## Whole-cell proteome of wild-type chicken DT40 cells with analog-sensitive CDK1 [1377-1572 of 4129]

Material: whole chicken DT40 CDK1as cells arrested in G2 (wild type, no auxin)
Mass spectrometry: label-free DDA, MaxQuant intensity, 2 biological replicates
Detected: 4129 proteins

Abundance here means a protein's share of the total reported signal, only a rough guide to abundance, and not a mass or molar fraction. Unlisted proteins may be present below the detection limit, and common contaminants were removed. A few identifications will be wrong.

rank	gene name	protein	share (ppm)
1377	TM9SF4	Transmembrane 9 superfamily member	71
1378	ECH1	Enoyl-CoA hydratase 1	70
1379	SCP2	Sterol carrier protein 2	70
1380	LOC107052718	Integrase	70
1381	RAB18	Ras-related protein Rab-18	70
1382	CARS1	Cysteine--tRNA ligase, cytoplasmic	70
1383	PPIH	Peptidyl-prolyl cis-trans isomerase	70
1384	CHTOP	Chromatin target of PRMT1	70
1385	PDCD10	Programmed cell death protein 10	70
1386	MOB1A	MOB kinase activator 1A	70
1387	CRYZ	Crystallin zeta	70
1388	STMN1	Stathmin	70
1389	BMS1	BMS1, ribosome biosis factor	70
1390	PSMB2	Proteasome subunit beta	70
1391	FAM105A	Family with sequence similarity 105 member A	69
1392	DNAJC2	DnaJ homolog subfamily C member 2	69
1393	SDHC	Succinate dehydrogenase complex subunit C	69
1394	KPNA1	Importin subunit alpha-5	69
1395	SRRM1	Serine/arginine repetitive matrix protein 1	69
1396	ATL2	Atlastin GTPase 2	69
1397	GAR1	H/ACA ribonucleoprotein complex subunit	69
1398	SEC24D	SEC24 homolog D, COPII coat complex component	69
1399	TBC1D15	TBC1 domain family member 15	69
1400	CCDC47	PAT complex subunit CCDC47	69
1401	ECPAS	Ecm29 proteasome adaptor and scaffold	68
1402	VPS26A	VPS26, retromer complex component A	68
1403	QDPR	Quinoid dihydropteridine reductase	68
1404	MIS18A	Protein Mis18-alpha	68
1405	CPSF3	Cleavage and polyadenylation specific factor 3	68
1406	RBL1	RB transcriptional corepressor like 1	68
1407	PPIL1	Peptidyl-prolyl cis-trans isomerase	68
1408	PNN	Pinin	68
1409	VAPB	VAMP associated protein B and C	68
1410	ANKRD44	Serine/threonine-protein phosphatase 6 regulatory ankyrin repeat subunit B	67
1411	CASP3	Caspase-3	67
1412	NSMAF	Neutral sphingomyelinase activation associated factor	67
1413	MAD1L1	Mitotic arrest deficient 1 like 1	67
1414	EEF1E1	Eukaryotic translation elongation factor 1 epsilon 1	67
1415	PPIE	Peptidyl-prolyl cis-trans isomerase E	67
1416	PRPF40A	Pre-mRNA processing factor 40 homolog A	67
1417	TSTA3	GDP-L-fucose synthase	67
1418	WDR82	WD repeat-containing protein 82	67
1419	LOC121108229	Malic enzyme	67
1420	DIAPH2	Diaphanous related formin 2	67
1421	CNTNAP1	Contactin associated protein 1	67
1422	TRRAP	Transformation/transcription domain associated protein	67
1423	MRPL15	Large ribosomal subunit protein uL15m	67
1424	CSNK1A1	Casein kinase I isoform alpha	67
1425	PPP1R8	Protein phosphatase 1 regulatory subunit 8	67
1426	CYFIP2	Cytoplasmic FMR1-interacting protein	67
1427	INCENP	Inner centromere protein	67
1428	TSNAX	Translin-associated protein X	67
1429	BSG	Basigin	66
1430	SPOUT1	SPOUT domain containing methyltransferase 1	66
1431	ARMC6	Armadillo repeat containing 6	66
1432	SNW1	SNW domain-containing protein 1	66
1433	ENOPH1	Enolase-phosphatase E1	66
1434	TRNT1	tRNA nucleotidyl transferase 1	66
1435	TOMM22	Mitochondrial import receptor subunit TOM22 homolog	66
1436	COPS5	COP9 signalosome subunit 5	66
1437	HM13	Histocompatibility minor 13	66
1438	HMOX1	Heme oxygenase 1	66
1439	MPHOSPH10	U3 small nucleolar ribonucleoprotein protein MPP10	66
1440	GMIP	GEM interacting protein	66
1441	RRS1	Ribosome biogenesis regulatory protein	65
1442	RAB10	Ras-related protein Rab-10	65
1443	MTX2	Metaxin 2	65
1444	STRBP	Spermatid perinuclear RNA-binding protein	65
1445	SUZ12	SUZ12 polycomb repressive complex 2 subunit	65
1446	PMM2	Phosphomannomutase	65
1447	SDCBP	Syndecan binding protein	65
1448	TYMS	Thymidylate synthase	65
1449	XRN1	5-3 exoribonuclease 1	65
1450	NCF1C	Neutrophil cytosolic factor 1C pseudo	64
1451	AATF	Protein AATF	64
1452	SRSF5A	Serine/arginine-rich splicing factor 5a	64
1453	RASSF2	Ras association domain family member 2	64
1454	MRPL44	Large ribosomal subunit protein mL44	64
1455	FAM98B	Family with sequence similarity 98 member B	64
1456	PTPN1	Tyrosine-protein phosphatase non-receptor type 1	64
1457	RAB8B	Ras-related protein Rab-8B	64
1458	TOPBP1	DNA topoisomerase II binding protein 1	64
1459	DCAF13	DDB1- and CUL4-associated factor 13	64
1460	NOL9	Nucleolar protein 9	63
1461	UBE2U	Ubiquitin-conjugating enzyme E2 C	63
1462	SMARCD2	SWI/SNF related, matrix associated, actin dependent regulator of chromatin, subfamily d, member 2	63
1463	TFG	Trafficking from ER to golgi regulator	63
1464	DAD1	Dolichyl-diphosphooligosaccharide--protein glycosyltransferase subunit DAD1	63
1465	EMC2	ER membrane protein complex subunit 2	63
1466	PUS1	Pseudouridine synthase 1	63
1467	NCLN	BOS complex subunit NCLN	63
1468	ANKRD17	Ankyrin repeat domain 17	63
1469	POLA2	DNA polymerase alpha subunit B	63
1470	RBM27	RNA binding motif protein 27	63
1471	PPP2R5D	Serine/threonine protein phosphatase 2A regulatory subunit	63
1472	MAP2	Microtubule-associated protein	63
1473	ADSS1	Adenylosuccinate synthetase isozyme 1	63
1474	ARHGEF2	Rho/Rac guanine nucleotide exchange factor 2	62
1475	ERO1A	ERO1-like protein alpha	62
1476	UBQLN4	Ubiquilin 4	62
1477	UGP2	UTP--glucose-1-phosphate uridylyltransferase	62
1478	GMPPA	GDP-mannose pyrophosphorylase A	62
1479	UTP3	UTP3 small subunit processome component	62
1480	ANKMY2	Ankyrin repeat and MYND domain containing 2	62
1481	CTSC	Dipeptidyl peptidase 1	62
1482	GBF1	Golgi brefeldin A resistant guanine nucleotide exchange factor 1	62
1483	USP47	Ubiquitin carboxyl-terminal hydrolase 47	62
1484	NIF3L1	NIF3-like protein 1	62
1485	A0A8V0X2C5	Neutral alpha-glucosidase AB	62
1486	SKIC8	Superkiller complex protein 8	62
1487	SHCBP1	SHC binding and spindle associated 1	62
1488	SUCLG2	Succinate--CoA ligase	62
1489	CISD1	CDGSH iron-sulfur domain-containing protein 2	62
1490	RBM45	RNA binding motif protein 45	61
1491	HTRA2	HtrA serine peptidase 2	61
1492	USP24	Ubiquitin specific peptidase 24	61
1493	WDR5B	WD repeat domain 5B	61
1494	MRPL21	Mitochondrial ribosomal protein L21	61
1495	SLC27A4	long-chain-fatty-acid--CoA ligase	61
1496	TBL1X	Transducin beta like 1X-linked	61
1497	BUB1	BUB1 mitotic checkpoint serine/threonine kinase	61
1498	TEX10	Testis-expressed protein 10 homolog	61
1499	SEC11A	Signal peptidase complex catalytic subunit SEC11A	61
1500	MCTS1	Malignant T-cell-amplified sequence 1	61
1501	MTA3	Metastasis associated 1 family member 3	61
1502	YME1L1	YME1 like 1 ATPase	61
1503	POLR3A	DNA-directed RNA polymerase subunit	60
1504	LOC121108659	Choline/carnitine acyltransferase domain-containing protein	60
1505	PDPK1	3-phosphoinositide-dependent protein kinase 1	60
1506	IKZF1	DNA-binding protein Ikaros	60
1507	TRA2A	Transformer 2 alpha homolog	60
1508	ACADS	short-chain acyl-CoA dehydrogenase	60
1509	MRPS35	Mitochondrial ribosomal protein S35	60
1510	SF3B5	Splicing factor 3B subunit 5	60
1511	EZH2	Histone-lysine N-methyltransferase EZH2	60
1512	NOC3L	Nucleolar complex protein 3 homolog	59
1513	WDR37	WD repeat-containing protein 37	59
1514	MTAP	S-methyl-5-thioadenosine phosphorylase	59
1515	CPSF2	Cleavage and polyadenylation specificity factor subunit 2	59
1516	PRC1	Protein regulator of cytokinesis 1	59
1517	DOK3	Docking protein 3	59
1518	NCKAP1L	NCK associated protein 1 like	59
1519	PPP4R2	Serine/threonine-protein phosphatase 4 regulatory subunit 2	59
1520	COX7A2	Cytochrome c oxidase subunit 7A2, mitochondrial	59
1521	PIGT	Phosphatidylinositol glycan anchor biosynthesis class T	59
1522	THOC3	THO complex 3	59
1523	RBM8A	RNA binding motif protein 8A	58
1524	DNAJC8	DnaJ heat shock protein family (Hsp40) member C8	58
1525	G3BP2	G3BP stress granule assembly factor 2	58
1526	LOC424109	Alpha-aspartyl dipeptidase	58
1527	AFG3L2	AFG3 like matrix AAA peptidase subunit 2	58
1528	LOC107050724	Vav guanine nucleotide exchange factor 1	58
1529	PDHX	Dihydrolipoamide acetyltransferase component of pyruvate dehydrogenase complex	58
1530	PTPN11	Tyrosine-protein phosphatase non-receptor type 11	58
1531	GRB2	Growth factor receptor bound protein 2	58
1532	RIOX1	Ribosomal oxygenase 1	58
1533	ADPGK	ADP dependent glucokinase	58
1534	SRP19	Signal recognition particle 19 kDa protein	58
1535	PIN1	Peptidyl-prolyl cis-trans isomerase	58
1536	NANS	N-acetylneuraminate synthase	58
1537	ACOT13	Acyl-CoA thioesterase 13	58
1538	IDH1	Isocitrate dehydrogenase	58
1539	NOL10	Nucleolar protein 10	58
1540	LOC419074	F-box/WD repeat-containing protein 7	57
1541	BUD31	Protein BUD31 homolog	57
1542	DDT	D-dopachrome decarboxylase	57
1543	P12902	Non-histone chromosomal protein HMG-14A	57
1544	GLOD4	Glyoxalase domain containing 4	57
1545	OPA1	Dynamin-like GTPase OPA1, mitochondrial	57
1546	HDAC2	Histone deacetylase 2	57
1547	CLASP1	Cytoplasmic linker associated protein 1	57
1548	SON	SON DNA and RNA binding protein	57
1549	SLC25A10	Mitochondrial dicarboxylate carrier	57
1550	SIN3A	SIN3 transcription regulator family member A	57
1551	WDHD1	WD repeat and HMG-box DNA binding protein 1	57
1552	METTL16	RNA N(6)-adenosine-methyltransferase METTL16	57
1553	RPAP3	RNA polymerase II-associated protein 3	57
1554	AGPS	Alkylglycerone-phosphate synthase	57
1555	SEC23IP	SEC23 interacting protein	57
1556	FLAD1	FAD synthase	57
1557	RALA	RAS like proto-oncogene A	56
1558	EIF2B2	Translation initiation factor eIF-2B subunit beta	56
1559	DYNLRB1	Dynein light chain roadblock	56
1560	AKR1E2	Aldo-keto reductase family 1 member B1	56
1561	LTN1	E3 ubiquitin-protein ligase listerin	56
1562	DDX42	ATP-dependent RNA helicase DDX42	56
1563	ACTN2	Alpha-actinin-2	56
1564	EMG1	EMG1, N1-specific pseudouridine methyltransferase	56
1565	ARF6	ADP-ribosylation factor 6	56
1566	MRPL1	Mitochondrial ribosomal protein L1	56
1567	PREB	Prolactin regulatory element binding	55
1568	SLC7A5	Solute carrier family 7 member 5	55
1569	PI4KB	Phosphatidylinositol 4-kinase beta	55
1570	ITPA	Inosine triphosphate pyrophosphatase	55
1571	CNOT11	CCR4-NOT transcription complex subunit 11	55
1572	CLINT1	Clathrin interactor 1	55